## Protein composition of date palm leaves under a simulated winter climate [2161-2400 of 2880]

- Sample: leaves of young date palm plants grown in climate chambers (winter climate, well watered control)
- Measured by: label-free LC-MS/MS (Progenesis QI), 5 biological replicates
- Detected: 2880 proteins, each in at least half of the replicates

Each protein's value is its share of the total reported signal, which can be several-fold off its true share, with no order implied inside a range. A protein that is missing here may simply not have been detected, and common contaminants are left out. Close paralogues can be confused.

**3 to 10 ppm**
- XP_008775121.1 (SUMO-activating enzyme subunit 2-like)
- XP_008775144.1 (ubiquitin receptor RAD23d-like)
- XP_008775197.2 (peroxisomal acyl-coenzyme A oxidase 1-like)
- XP_008775219.1 (ABC transporter C family member 2-like)
- XP_008775307.1 (sulfite oxidase-like)
- XP_008775968.1 (ras-related protein RABB1c)
- XP_008776116.1 (oxygen-evolving enhancer protein 3-1, chloroplastic-like isoform X2)
- XP_008776280.1 (macrophage migration inhibitory factor homolog)
- XP_008776396.1 (protein LOW PSII ACCUMULATION 3, chloroplastic)
- XP_008776438.1 (ras-related protein RABE1c)
- XP_008776490.1 (histone H2A)
- XP_008776846.1 (LOW QUALITY PROTEIN: nuclear pore complex protein NUP205)
- XP_008777255.1 (mitochondrial outer membrane protein porin 6-like isoform X1)
- XP_008777648.1 (uncharacterized protein LOC103697548)
- XP_008777668.1 (delta-1-pyrroline-5-carboxylate synthase-like isoform X2)
- XP_008777733.1 (GDSL esterase/lipase At1g28600-like)
- XP_008777817.1 (uncharacterized protein LOC103697684)
- XP_008778097.1 (tryptophan aminotransferase-related protein 3-like)
- XP_008778363.2 (protein TPR2, partial)
- XP_008778393.1 (uncharacterized protein LOC103698183)
- XP_008778721.1 (peroxidase 17)
- XP_008779097.2 (lysine--tRNA ligase, chloroplastic/mitochondrial-like, partial)
- XP_008779114.2 (1-aminocyclopropane-1-carboxylate oxidase homolog 1-like, partial)
- XP_008779271.1 (bifunctional purine biosynthesis protein PurH-like)
- XP_008779276.1 (omega-hydroxypalmitate O-feruloyl transferase-like, partial)
- XP_008779515.1 (nucleobase-ascorbate transporter 6-like)
- XP_008779528.1 (beta-fructofuranosidase, insoluble isoenzyme 3-like, partial)
- XP_008780113.1 (nuclear pore complex protein NUP93A-like)
- XP_008780252.2 (protein PHLOEM PROTEIN 2-LIKE A9-like)
- XP_008780335.1 (protein TPR1-like, partial)
- XP_008780486.2 (L-lactate dehydrogenase B-like)
- XP_008780776.1 (uncharacterized protein Os08g0359500-like)
- XP_008780982.1 (40S ribosomal protein S19-like)
- XP_008781156.1 (probable NADH dehydrogenase [ubiquinone] 1 alpha subcomplex subunit 5, mitochondrial)
- XP_008781314.1 (dirigent protein 7-like)
- XP_008781478.1 (glycine-rich protein 2-like)
- XP_008781486.1 (long chain acyl-CoA synthetase 9, chloroplastic-like isoform X1)
- XP_008781707.1 (serine/threonine-protein kinase HT1)
- XP_008782210.1 (putative dihydroflavonol-4-reductase)
- XP_008782288.1 (uncharacterized protein LOC103701860)
- XP_008782460.1 (peroxisomal membrane protein PEX14-like isoform X1)
- XP_008782515.1 (WPP domain-interacting tail-anchored protein 1-like isoform X1)
- XP_008782560.2 (LOW QUALITY PROTEIN: protease Do-like 7)
- XP_008782587.1 (U2 small nuclear ribonucleoprotein B'')
- XP_008782838.1 (jacalin-related lectin 19-like)
- XP_008782846.1 (citrate synthase, mitochondrial)
- XP_008782889.1 (60S ribosomal protein L6-like)
- XP_008782904.1 (outer envelope protein 80, chloroplastic-like isoform X1)
- XP_008782959.1 (uncharacterized protein LOC103702350 isoform X1)
- XP_008783135.1 (dnaJ homolog subfamily B member 13-like isoform X1)
- XP_008783185.1 (uncharacterized protein LOC103702504 isoform X1)
- XP_008783766.1 (synaptotagmin-5-like)
- XP_008784370.1 (B-cell receptor-associated protein 31-like)
- XP_008784378.1 (fatty-acid-binding protein 3, chloroplastic isoform X1)
- XP_008784770.1 (bifunctional epoxide hydrolase 2-like isoform X1)
- XP_008784783.1 (40S ribosomal protein S12-like isoform X1)
- XP_008785013.1 (nudix hydrolase 19, chloroplastic)
- XP_008785015.1 (2-phytyl-1,4-beta-naphthoquinone methyltransferase, chloroplastic)
- XP_008785092.1 (endoplasmic reticulum metallopeptidase 1)
- XP_008785319.1 (protein transport protein SEC23-like)
- XP_008785970.1 (14-3-3-like protein GF14 iota isoform X1)
- XP_008786068.2 (pyruvate kinase isozyme A, chloroplastic)
- XP_008786273.1 (COP9 signalosome complex subunit 7-like isoform X1)
- XP_008786277.1 (ubiquitin carboxyl-terminal hydrolase 3-like isoform X1)
- XP_008786889.1 (eukaryotic translation initiation factor 3 subunit E-like)
- XP_008786973.1 (vesicle-associated protein 1-1-like)
- XP_008787217.1 (FRIGIDA-like protein 3)
- XP_008787231.1 (riboflavin biosynthesis protein PYRD, chloroplastic)
- XP_008787443.1 (protein BTR1)
- XP_008787474.1 (probable aquaporin PIP1-2)
- XP_008787537.1 (probable serine/threonine-protein kinase At5g41260)
- XP_008788049.1 (uncharacterized protein LOC103705917)
- XP_008788069.1 (histone H2B)
- XP_008788096.1 (U2 small nuclear ribonucleoprotein A'-like)
- XP_008788313.1 (squamous cell carcinoma antigen recognized by T-cells 3 isoform X1)
- XP_008788340.1 (starch synthase 3, chloroplastic/amyloplastic)
- XP_008788436.1 (LOW QUALITY PROTEIN: probable L-ascorbate peroxidase 4)
- XP_008788496.1 (peptidyl-prolyl cis-trans isomerase CYP22)
- XP_008788543.1 (gamma carbonic anhydrase 1, mitochondrial-like)
- XP_008788801.1 (triphosphate tunel metalloenzyme 3-like)
- XP_008788905.1 (scopoletin glucosyltransferase-like)
- XP_008788932.1 (putative UDP-rhamnose:rhamnosyltransferase 1)
- XP_008788993.1 (actin-101-like)
- XP_008789215.1 (DNA-directed RNA polymerases II, IV and V subunit 11)
- XP_008789320.1 (40S ribosomal protein S24-1-like)
- XP_008789505.1 (NADH dehydrogenase [ubiquinone] 1 alpha subcomplex subunit 9, mitochondrial)
- XP_008789658.1 (plasma membrane ATPase 4-like isoform X2)
- XP_008789707.1 (preprotein translocase subunit SECY, chloroplastic)
- XP_008789741.1 (protein FLUORESCENT IN BLUE LIGHT, chloroplastic-like isoform X1)
- XP_008789882.1 (sm-like protein LSM4)
- XP_008789909.1 (thiamine pyrophosphokinase 1 isoform X2)
- XP_008789918.1 (stress-related protein)
- XP_008789979.1 (guanylate-binding protein 4-like)
- XP_008790252.1 (GTP-binding protein At2g22870)
- XP_008790415.1 (uncharacterized protein LOC103707629)
- XP_008790861.1 (pathogenesis-related protein 1-like)
- XP_008791121.1 (obtusifoliol 14-alpha demethylase-like, partial)
- XP_008791291.1 (cysteine--tRNA ligase, chloroplastic/mitochondrial-like)
- XP_008791336.1 (probable calcium-binding protein CML7)
- XP_008791524.1 (chorismate synthase, chloroplastic-like)
- XP_008791844.1 (transmembrane 9 superfamily member 2-like)
- XP_008791980.1 (L-ascorbate oxidase homolog)
- XP_008792336.1 (enoyl-CoA delta isomerase 2, peroxisomal-like)
- XP_008792420.1 (alpha-L-arabinofuranosidase 1-like isoform X1)
- XP_008792936.1 (selenium-binding protein 1-like)
- XP_008792997.1 (calcyclin-binding protein-like)
- XP_008793242.1 (beta-galactosidase)
- XP_008793702.1 (uncharacterized protein LOC103709943)
- XP_008793820.1 (nuclear-pore anchor isoform X1)
- XP_008793961.1 (ESCRT-related protein CHMP1B)
- XP_008794084.1 (ATP-dependent 6-phosphofructokinase 3-like isoform X1)
- XP_008794248.1 (ubiquitin carboxyl-terminal hydrolase 2-like)
- XP_008794264.2 (glycine-rich RNA-binding protein blt801-like)
- XP_008794408.1 (eukaryotic translation initiation factor 3 subunit C-like)
- XP_008794430.1 (LOW QUALITY PROTEIN: histidinol dehydrogenase, chloroplastic)
- XP_008794697.1 (transmembrane 9 superfamily member 12)
- XP_008794736.1 (uncharacterized protein LOC103710667)
- XP_008795124.1 (serine/threonine-protein phosphatase BSL1 homolog)
- XP_008795496.1 (mitochondrial-processing peptidase subunit alpha-like isoform X1)
- XP_008795562.2 (LOW QUALITY PROTEIN: annexin D2)
- XP_008795572.1 (subtilisin-like protease SBT3.17)
- XP_008795765.1 (probable acyl-CoA dehydrogenase IBR3)
- XP_008795778.1 (60S ribosomal protein L19-3)
- XP_008795975.1 (bifunctional phosphatase IMPL2, chloroplastic)
- XP_008796041.1 (angio-associated migratory cell protein)
- XP_008796093.1 (asparagine--tRNA ligase, chloroplastic/mitochondrial)
- XP_008796111.1 (uncharacterized protein LOC103711651 isoform X1)
- XP_008796137.1 (vacuolar protein sorting-associated protein 26B-like isoform X1)
- XP_008796200.1 (pyrophosphate--fructose 6-phosphate 1-phosphotransferase subunit alpha)
- XP_008796375.2 (glutathionyl-hydroquinone reductase YqjG)
- XP_008796383.1 (putative G3BP-like protein)
- XP_008796836.1 (beta-ureidopropionase)
- XP_008796857.1 (AP-2 complex subunit alpha-1-like)
- XP_008797204.1 (uncharacterized protein LOC103712454)
- XP_008797451.1 (cytochrome c oxidase subunit 5C-like)
- XP_008797471.1 (probable prefoldin subunit 3)
- XP_008797491.1 (probable solanesyl-diphosphate synthase 3, chloroplastic isoform X1)
- XP_008797926.1 (THO complex subunit 1 isoform X2)
- XP_008798056.1 (protein CREG1)
- XP_008798454.1 (leucine-rich repeat extensin-like protein 6)
- XP_008798586.1 (acid phosphatase 1-like)
- XP_008798591.1 (mitochondrial-processing peptidase subunit alpha)
- XP_008798874.1 (IAA-amino acid hydrolase ILR1-like 3)
- XP_008798949.1 (LOW QUALITY PROTEIN: fructokinase-like 1, chloroplastic)
- XP_008799291.1 (CASP-like protein 1D1)
- XP_008799557.1 (probable trehalase isoform X1)
- XP_008799642.1 (uncharacterized protein LOC103714235 isoform X1)
- XP_008799724.1 (succinate dehydrogenase subunit 5, mitochondrial-like isoform X1)
- XP_008800567.1 (probable voltage-gated potassium channel subunit beta)
- XP_008800781.1 (EKC/KEOPS complex subunit Tprkb)
- XP_008800798.1 (plant UBX domain-containing protein 8-like)
- XP_008800912.1 (probable V-type proton ATPase subunit H)
- XP_008800931.1 (protein-lysine N-methyltransferase mettl10 isoform X1)
- XP_008800949.1 (protein PLASTID TRANSCRIPTIONALLY ACTIVE 10)
- XP_008801081.1 (T-complex protein 1 subunit gamma)
- XP_008801147.1 (14-3-3-like protein)
- XP_008801177.2 (polyphenol oxidase, chloroplastic-like)
- XP_008801183.1 (U2 small nuclear ribonucleoprotein A'-like)
- XP_008801264.2 (LOW QUALITY PROTEIN: pre-mRNA-processing factor 39-like)
- XP_008801496.1 (uncharacterized protein LOC103715588 isoform X1)
- XP_008801722.1 (cell division cycle 5-like protein)
- XP_008801724.1 (probable pre-mRNA-splicing factor ATP-dependent RNA helicase DEAH2)
- XP_008801789.1 (uncharacterized protein LOC103715809)
- XP_008802807.1 (T-complex protein 1 subunit alpha-like)
- XP_008802839.1 (ankyrin-1 isoform X1)
- XP_008803049.1 (E3 ubiquitin-protein ligase RING1-like)
- XP_008803374.1 (alpha-aminoadipic semialdehyde synthase isoform X1)
- XP_008803559.1 (putative clathrin assembly protein At2g01600)
- XP_008803610.1 (4-coumarate--CoA ligase 2)
- XP_008803669.1 (adenylate kinase, chloroplastic-like isoform X1)
- XP_008803674.1 (alcohol dehydrogenase)
- XP_008803791.1 (prolycopene isomerase, chloroplastic isoform X1)
- XP_008803822.1 (quinone oxidoreductase-like)
- XP_008803899.1 (16.0 kDa heat shock protein, peroxisomal)
- XP_008804388.1 (histone deacetylase HDT2-like)
- XP_008804411.1 (protein BOLA4, chloroplastic/mitochondrial-like)
- XP_008804418.1 (ruBisCO large subunit-binding protein subunit beta, chloroplastic)
- XP_008804536.2 (probable D-2-hydroxyglutarate dehydrogenase, mitochondrial isoform X1)
- XP_008804727.1 (uncharacterized N-acetyltransferase p20-like)
- XP_008804761.1 (nicotinate-nucleotide pyrophosphorylase [carboxylating], chloroplastic)
- XP_008805004.1 (ERBB-3 BINDING PROTEIN 1)
- XP_008805008.1 (clathrin heavy chain 1-like)
- XP_008805070.1 (suppressor of mec-8 and unc-52 protein homolog 1)
- XP_008805329.1 (ubiquitin-like modifier-activating enzyme 5)
- XP_008805585.1 (pyrophosphate--fructose 6-phosphate 1-phosphotransferase subunit beta)
- XP_008805679.1 (calcium-transporting ATPase 1, plasma membrane-type)
- XP_008806122.1 (aquaporin PIP2-7-like)
- XP_008806225.1 (importin subunit beta-1-like isoform X1)
- XP_008806253.1 (probable protein phosphatase 2C 5)
- XP_008806368.1 (2-keto-3-deoxy-L-rhamnonate aldolase-like)
- XP_008806586.1 (eukaryotic translation initiation factor 3 subunit E-like)
- XP_008806631.1 (60S ribosomal protein L28-2-like)
- XP_008806722.1 (uncharacterized protein LOC103719312)
- XP_008807006.1 (carbamoyl-phosphate synthase large chain, chloroplastic-like)
- XP_008807169.1 (60S acidic ribosomal protein P3-like)
- XP_008807351.1 (NADH--cytochrome b5 reductase 1-like)
- XP_008807364.1 (bifunctional aspartokinase/homoserine dehydrogenase 1)
- XP_008807450.1 (nuclear pore complex protein GP210 isoform X1)
- XP_008807462.1 (isocitrate dehydrogenase)
- XP_008807564.1 (exosome complex component RRP43 isoform X1)
- XP_008807652.1 (uncharacterized protein LOC103719941)
- XP_008808098.1 (enoyl-[acyl-carrier-protein] reductase)
- XP_008808113.1 (heterogeneous nuclear ribonucleoprotein Q-like isoform X1)
- XP_008808156.1 (protein RETICULATA-RELATED 1, chloroplastic-like)
- XP_008808391.1 (signal peptidase complex catalytic subunit SEC11A-like isoform X1)
- XP_008808438.1 (NEDD8-activating enzyme E1 regulatory subunit AXR1)
- XP_008808463.1 (putative ion channel POLLUX-like 2)
- XP_008808485.1 (2-oxoisovalerate dehydrogenase subunit alpha 2, mitochondrial isoform X1)
- XP_008808719.1 (vesicle-associated membrane protein 721-like)
- XP_008808776.1 (zerumbone synthase)
- XP_008808807.1 (protein CDI-like)
- XP_008809027.1 (actin-2)
- XP_008809149.1 (uncharacterized protein LOC103720946)
- XP_008809354.1 (ADP,ATP carrier protein 2, chloroplastic)
- XP_008809621.1 (cytochrome P450 71A1-like)
- XP_008810218.1 (U1 small nuclear ribonucleoprotein A-like)
- XP_008811205.1 (D-3-phosphoglycerate dehydrogenase 1, chloroplastic-like)
- XP_008811324.1 (putative MO25-like protein At5g47540)
- XP_008811605.1 (T-complex protein 1 subunit delta)
- XP_008811634.1 (protein DEK-like isoform X1)
- XP_008811853.1 (biotin carboxyl carrier protein of acetyl-CoA carboxylase-like isoform X3)
- XP_008812214.1 (protein DMR6-LIKE OXYGENASE 2-like isoform X1)
- XP_008812379.1 (16.9 kDa class I heat shock protein 2-like)
- XP_008812468.1 (asparagine synthetase [glutamine-hydrolyzing] 2)
- XP_008812794.1 (elongation factor Tu, mitochondrial-like)
- XP_008813087.1 (importin-5)
- XP_008813493.1 (uncharacterized protein At5g50100, mitochondrial isoform X1)
- XP_008813497.1 (peroxisome biogenesis protein 7)
- XP_008813619.1 (probable inactive receptor kinase At2g26730)
- XP_008813761.1 (leucine-rich repeat extensin-like protein 2)
- XP_017695944.1 (membrane steroid-binding protein 2-like)
- XP_017696907.1 (mitochondrial outer membrane import complex protein METAXIN)
- XP_017697763.1 (bifunctional nitrilase/nitrile hydratase NIT4-like)
- XP_017697963.1 (ruvB-like protein 1)
- XP_017698114.1 (uncharacterized protein LOC103706533)
- XP_017699365.1 (protein TPR1-like)
- XP_017699988.1 (coatomer subunit beta-1)
- XP_017701852.1 (LOW QUALITY PROTEIN: elongation factor 2-like)
- YP_003540973.2 (50S ribosomal protein L2, partial (chloroplast))
- YP_005090389.1 (NADH dehydrogenase subunit 5 (mitochondrion))